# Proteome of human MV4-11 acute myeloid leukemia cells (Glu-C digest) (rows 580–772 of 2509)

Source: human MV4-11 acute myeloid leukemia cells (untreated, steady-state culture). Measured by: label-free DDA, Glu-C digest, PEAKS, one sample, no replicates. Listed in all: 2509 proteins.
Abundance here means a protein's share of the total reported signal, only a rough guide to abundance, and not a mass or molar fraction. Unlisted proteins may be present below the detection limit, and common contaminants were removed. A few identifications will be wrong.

580. TUBA1C – Tubulin alpha-1C chain — 0.025%
581. LSM14A – Protein LSM14 homolog A — 0.025%
582. NSF – Vesicle-fusing ATPase — 0.025%
583. ATP6V1B2 – V-type proton ATPase subunit B, brain isoform — 0.025%
584. BST2 – Bone marrow stromal antigen 2 — 0.025%
585. DNAJA1 – DnaJ homolog subfamily A member 1 — 0.025%
586. RPL35 – Large ribosomal subunit protein uL29 — 0.025%
587. DNAJB1 – DnaJ homolog subfamily B member 1 — 0.025%
588. DUT – Deoxyuridine 5'-triphosphate nucleotidohydrolase, mitochondrial — 0.025%
589. ANXA5 – Annexin A5 — 0.025%
590. CHCHD4 – Mitochondrial intermembrane space import and assembly protein 40 — 0.025%
591. CGREF1 – Cell growth regulator with EF hand domain protein 1 — 0.025%
592. SRP68 – Signal recognition particle subunit SRP68 — 0.025%
593. MAPRE1 – Microtubule-associated protein RP/EB family member 1 — 0.025%
594. TTLL12 – Tubulin--tyrosine ligase-like protein 12 — 0.025%
595. MRPL12 – Large ribosomal subunit protein bL12m — 0.025%
596. RPL8 – Large ribosomal subunit protein uL2 — 0.025%
597. CD33 – Myeloid cell surface antigen CD33 — 0.024%
598. ITPA – Inosine triphosphate pyrophosphatase — 0.024%
599. GADD45GIP1 – Large ribosomal subunit protein mL64 — 0.024%
600. ATP1B3 – Sodium/potassium-transporting ATPase subunit beta-3 — 0.024%
601. MAGOH – Protein mago nashi homolog — 0.024%
602. BAZ1B – Tyrosine-protein kinase BAZ1B — 0.024%
603. IARS2 – Isoleucine--tRNA ligase, mitochondrial — 0.024%
604. NDUFA5 – NADH dehydrogenase [ubiquinone] 1 alpha subcomplex subunit 5 — 0.024%
605. ALDH1B1 – Aldehyde dehydrogenase X, mitochondrial — 0.024%
606. SRSF9 – Serine/arginine-rich splicing factor 9 — 0.024%
607. MRPL17 – Large ribosomal subunit protein bL17m — 0.024%
608. SLTM – SAFB-like transcription modulator — 0.024%
609. PSD4 – PH and SEC7 domain-containing protein 4 — 0.024%
610. DEK – Protein DEK — 0.024%
611. IMPDH1 – Inosine-5'-monophosphate dehydrogenase 1 — 0.024%
612. TAF15 – TATA-binding protein-associated factor 2N — 0.024%
613. CPSF6 – Cleavage and polyadenylation specificity factor subunit 6 — 0.024%
614. METTL3 – N(6)-adenosine-methyltransferase catalytic subunit METTL3 — 0.023%
615. ACSL4 – Long-chain-fatty-acid--CoA ligase 4 — 0.023%
616. PSIP1 – PC4 and SFRS1-interacting protein — 0.023%
617. OXSR1 – Serine/threonine-protein kinase OSR1 — 0.023%
618. DOCK8 – Dedicator of cytokinesis protein 8 — 0.023%
619. UBTF – Nucleolar transcription factor 1 — 0.023%
620. ERLIN1 – Erlin-1 — 0.023%
621. METAP1 – Methionine aminopeptidase 1 — 0.023%
622. TMSB4X – Thymosin beta-4 — 0.023%
623. BCLAF1 – Bcl-2-associated transcription factor 1 — 0.023%
624. CHCHD3 – MICOS complex subunit MIC19 — 0.023%
625. ACTN4 – Alpha-actinin-4 — 0.023%
626. COX6C – Cytochrome c oxidase subunit 6C — 0.023%
627. CPSF3 – Cleavage and polyadenylation specificity factor subunit 3 — 0.022%
628. PRKAR1A – cAMP-dependent protein kinase type I-alpha regulatory subunit — 0.022%
629. THEM6 – Protein THEM6 — 0.022%
630. GLRX – Glutaredoxin-1 — 0.022%
631. FKBP1A – Peptidyl-prolyl cis-trans isomerase FKBP1A — 0.022%
632. PCK2 – Phosphoenolpyruvate carboxykinase [GTP], mitochondrial — 0.022%
633. CHERP – Calcium homeostasis endoplasmic reticulum protein — 0.022%
634. DNAJB11 – DnaJ homolog subfamily B member 11 — 0.022%
635. ATP6V0D1 – V-type proton ATPase subunit d 1 — 0.022%
636. ELOB – Elongin-B — 0.022%
637. IMPA1 – Inositol monophosphatase 1 — 0.022%
638. U2SURP – U2 snRNP-associated SURP motif-containing protein — 0.022%
639. AIFM1 – Apoptosis-inducing factor 1, mitochondrial — 0.022%
640. MSH6 – DNA mismatch repair protein Msh6 — 0.022%
641. MRPL4 – Large ribosomal subunit protein uL4m — 0.022%
642. TIMM9 – Mitochondrial import inner membrane translocase subunit Tim9 — 0.022%
643. LASP1 – LIM and SH3 domain protein 1 — 0.022%
644. PSMD1 – 26S proteasome non-ATPase regulatory subunit 1 — 0.022%
645. RABEP2 – Rab GTPase-binding effector protein 2 — 0.022%
646. FH – Fumarate hydratase, mitochondrial — 0.022%
647. NNT – NAD(P) transhydrogenase, mitochondrial — 0.022%
648. DNPH1 – 5-hydroxymethyl-dUMP N-hydrolase — 0.022%
649. PPIF – Peptidyl-prolyl cis-trans isomerase F, mitochondrial — 0.022%
650. NOL7 – U3 small nucleolar RNA-associated protein NOL7 — 0.022%
651. SLIRP – SRA stem-loop-interacting RNA-binding protein, mitochondrial — 0.021%
652. SMC2 – Structural maintenance of chromosomes protein 2 — 0.021%
653. MYL6 – Myosin light polypeptide 6 — 0.021%
654. NUP62 – Nuclear pore glycoprotein p62 — 0.021%
655. CHMP6 – Charged multivesicular body protein 6 — 0.021%
656. AGPS – Alkyldihydroxyacetonephosphate synthase, peroxisomal — 0.021%
657. DLAT – Dihydrolipoyllysine-residue acetyltransferase component of pyruvate dehydrogenase complex, mitochondrial — 0.021%
658. VPS35 – Vacuolar protein sorting-associated protein 35 — 0.021%
659. RANBP2 – E3 SUMO-protein ligase RanBP2 — 0.021%
660. UQCRC2 – Cytochrome b-c1 complex subunit 2, mitochondrial — 0.021%
661. LRRC47 – Leucine-rich repeat-containing protein 47 — 0.021%
662. NDUFS1 – NADH-ubiquinone oxidoreductase 75 kDa subunit, mitochondrial — 0.021%
663. BAG6 – Large proline-rich protein BAG6 — 0.021%
664. SYK – Tyrosine-protein kinase SYK — 0.021%
665. DIAPH1 – Protein diaphanous homolog 1 — 0.021%
666. AP2A1 – AP-2 complex subunit alpha-1 — 0.021%
667. EIF3E – Eukaryotic translation initiation factor 3 subunit E — 0.021%
668. PRRC1 – Protein PRRC1 — 0.02%
669. NPTN – Neuroplastin — 0.02%
670. MACROH2A1 – Core histone macro-H2A.1 — 0.02%
671. ETFB – Electron transfer flavoprotein subunit beta — 0.02%
672. EIF3D – Eukaryotic translation initiation factor 3 subunit D — 0.02%
673. FLOT2 – Flotillin-2 — 0.02%
674. PDS5B – Sister chromatid cohesion protein PDS5 homolog B — 0.02%
675. TFG – Protein TFG — 0.02%
676. COX5B – Cytochrome c oxidase subunit 5B, mitochondrial — 0.02%
677. FKBP5 – Peptidyl-prolyl cis-trans isomerase FKBP5 — 0.02%
678. TPM4 – Tropomyosin alpha-4 chain — 0.02%
679. LBR – Delta(14)-sterol reductase LBR — 0.02%
680. OXCT1 – Succinyl-CoA:3-ketoacid coenzyme A transferase 1, mitochondrial — 0.02%
681. PSMD12 – 26S proteasome non-ATPase regulatory subunit 12 — 0.019%
682. UGGT1 – UDP-glucose:glycoprotein glucosyltransferase 1 — 0.019%
683. RPL30 – Large ribosomal subunit protein eL30 — 0.019%
684. ABCE1 – ATP-binding cassette sub-family E member 1 — 0.019%
685. MYO1G – Unconventional myosin-Ig — 0.019%
686. NRGN – Neurogranin — 0.019%
687. CYB5R3 – NADH-cytochrome b5 reductase 3 — 0.019%
688. ZNF207 – BUB3-interacting and GLEBS motif-containing protein ZNF207 — 0.019%
689. ATP2A3 – Sarcoplasmic/endoplasmic reticulum calcium ATPase 3 — 0.019%
690. UBR7 – Putative E3 ubiquitin-protein ligase UBR7 — 0.019%
691. UBE2M – NEDD8-conjugating enzyme Ubc12 — 0.019%
692. FAF2 – FAS-associated factor 2 — 0.019%
693. ZNF638 – Zinc finger protein 638 — 0.019%
694. SNRPD3 – Small nuclear ribonucleoprotein Sm D3 — 0.019%
695. ELAVL1 – ELAV-like protein 1 — 0.019%
696. NDUFB9 – NADH dehydrogenase [ubiquinone] 1 beta subcomplex subunit 9 — 0.019%
697. DNAJA2 – DnaJ homolog subfamily A member 2 — 0.019%
698. SRP9 – Signal recognition particle 9 kDa protein — 0.019%
699. COPG2 – Coatomer subunit gamma-2 — 0.019%
700. HEBP2 – Heme-binding protein 2 — 0.019%
701. PFDN6 – Prefoldin subunit 6 — 0.019%
702. CLTA – Clathrin light chain A — 0.019%
703. NUDCD1 – NudC domain-containing protein 1 — 0.019%
704. VRK1 – Serine/threonine-protein kinase VRK1 — 0.018%
705. CS – Citrate synthase, mitochondrial — 0.018%
706. DCTN2 – Dynactin subunit 2 — 0.018%
707. SUCLA2 – Succinate--CoA ligase [ADP-forming] subunit beta, mitochondrial — 0.018%
708. TECR – Very-long-chain enoyl-CoA reductase — 0.018%
709. CTCF – Transcriptional repressor CTCF — 0.018%
710. NMI – N-myc-interactor — 0.018%
711. SH3BGRL – Adapter SH3BGRL — 0.018%
712. LYPLA1 – Acyl-protein thioesterase 1 — 0.018%
713. CAPZA2 – F-actin-capping protein subunit alpha-2 — 0.018%
714. RPS27L – Ribosomal protein eS27-like — 0.018%
715. SNW1 – SNW domain-containing protein 1 — 0.018%
716. ELF1 – ETS-related transcription factor Elf-1 — 0.018%
717. TFRC – Transferrin receptor protein 1 — 0.018%
718. EHD1 – EH domain-containing protein 1 — 0.018%
719. DLST – Dihydrolipoyllysine-residue succinyltransferase component of 2-oxoglutarate dehydrogenase complex, mitochondrial — 0.018%
720. MRPL54 – Large ribosomal subunit protein mL54 — 0.018%
721. TMED10 – Transmembrane emp24 domain-containing protein 10 — 0.018%
722. GRPEL1 – GrpE protein homolog 1, mitochondrial — 0.018%
723. RP2 – Protein XRP2 — 0.018%
724. HNRNPH2 – Heterogeneous nuclear ribonucleoprotein H2 — 0.018%
725. NECTIN1 – Nectin-1 — 0.018%
726. TOMM40 – Mitochondrial import receptor subunit TOM40 homolog — 0.018%
727. SGTA – Small glutamine-rich tetratricopeptide repeat-containing protein alpha — 0.018%
728. BID – BH3-interacting domain death agonist — 0.018%
729. HSD17B10 – 3-hydroxyacyl-CoA dehydrogenase type-2 — 0.018%
730. ATP6V1A – V-type proton ATPase catalytic subunit A — 0.018%
731. DNPEP – Aspartyl aminopeptidase — 0.018%
732. HDGFL2 – Hepatoma-derived growth factor-related protein 2 — 0.018%
733. FARSA – Phenylalanine--tRNA ligase alpha subunit — 0.018%
734. SRPRA – Signal recognition particle receptor subunit alpha — 0.017%
735. CRELD2 – Protein disulfide isomerase CRELD2 — 0.017%
736. SLC38A10 – Solute carrier family 38 member 10 — 0.017%
737. NDRG1 – Protein NDRG1 — 0.017%
738. COPZ1 – Coatomer subunit zeta-1 — 0.017%
739. TCERG1 – Transcription elongation regulator 1 — 0.017%
740. UHRF1 – E3 ubiquitin-protein ligase UHRF1 — 0.017%
741. H1-3 – Histone H1.3 — 0.017%
742. LPXN – Leupaxin — 0.017%
743. YY1 – Transcriptional repressor protein YY1 — 0.017%
744. SLC16A1 – Monocarboxylate transporter 1 — 0.017%
745. RFC4 – Replication factor C subunit 4 — 0.017%
746. SRRM1 – Serine/arginine repetitive matrix protein 1 — 0.017%
747. PYCARD – Apoptosis-associated speck-like protein containing a CARD — 0.017%
748. ARPC5 – Actin-related protein 2/3 complex subunit 5 — 0.017%
749. PSMD7 – 26S proteasome non-ATPase regulatory subunit 7 — 0.017%
750. MDC1 – Mediator of DNA damage checkpoint protein 1 — 0.017%
751. SPART – Spartin — 0.017%
752. SEL1L – Protein sel-1 homolog 1 — 0.017%
753. PABPN1 – Polyadenylate-binding protein 2 — 0.017%
754. PPT1 – Palmitoyl-protein thioesterase 1 — 0.017%
755. ACSL3 – Fatty acid CoA ligase Acsl3 — 0.016%
756. NDUFA13 – NADH dehydrogenase [ubiquinone] 1 alpha subcomplex subunit 13 — 0.016%
757. DDX23 – Probable ATP-dependent RNA helicase DDX23 — 0.016%
758. MRPS26 – Small ribosomal subunit protein mS26 — 0.016%
759. ITGB7 – Integrin beta-7 — 0.016%
760. TMOD3 – Tropomodulin-3 — 0.016%
761. PTPN1 – Tyrosine-protein phosphatase non-receptor type 1 — 0.016%
762. GATAD2A – Transcriptional repressor p66-alpha — 0.016%
763. ST13 – Hsc70-interacting protein — 0.016%
764. AHCY – Adenosylhomocysteinase — 0.016%
765. ARRB1 – Beta-arrestin-1 — 0.016%
766. EPN1 – Epsin-1 — 0.016%
767. PDXDC1 – Pyridoxal-dependent decarboxylase domain-containing protein 1 — 0.016%
768. RANGAP1 – Ran GTPase-activating protein 1 — 0.016%
769. SAMHD1 – Deoxynucleoside triphosphate triphosphohydrolase SAMHD1 — 0.016%
770. BLVRB – Flavin reductase (NADPH) — 0.016%
771. PCID2 – PCI domain-containing protein 2 — 0.016%
772. LYAR – Cell growth-regulating nucleolar protein — 0.016%